== A0A480VRF4 (Vesicular integral-membrane protein VIP36) in Sus scrofa ==

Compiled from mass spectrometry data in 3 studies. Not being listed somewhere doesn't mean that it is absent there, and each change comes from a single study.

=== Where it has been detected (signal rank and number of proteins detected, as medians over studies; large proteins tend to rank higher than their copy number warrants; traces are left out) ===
pituitary gland [rank 310 of 6400 (1 study)]
oocytes [rank 630 of 1700 (1 study)]

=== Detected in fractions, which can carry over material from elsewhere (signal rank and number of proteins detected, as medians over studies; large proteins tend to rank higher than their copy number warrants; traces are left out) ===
seminal plasma, extracellular vesicles [rank 270 of 1200 (1 study)]